Arabidopsis thaliana At3g04930 (Probable transcription factor At3g04930)

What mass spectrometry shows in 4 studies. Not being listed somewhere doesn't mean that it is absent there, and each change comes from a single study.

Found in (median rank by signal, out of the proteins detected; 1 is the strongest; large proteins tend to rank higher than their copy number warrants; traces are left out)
- whole plant: no. 2600 of 10000 (1 study)
- seedling: no. 3300 of 6800 (1 study)

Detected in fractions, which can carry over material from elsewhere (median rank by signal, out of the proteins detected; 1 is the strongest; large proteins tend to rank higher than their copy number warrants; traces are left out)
- leaf nuclei, nuclear extract: no. 290 of 1600 (1 study)

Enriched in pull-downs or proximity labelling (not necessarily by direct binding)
- VRN1-FLAG line #37 IP vs IP in wild type without the transgene [anti-FLAG immunoprecipitates from crosslinked nuclei of Arabidopsis thaliana seedlings]: 6.6× (n=2)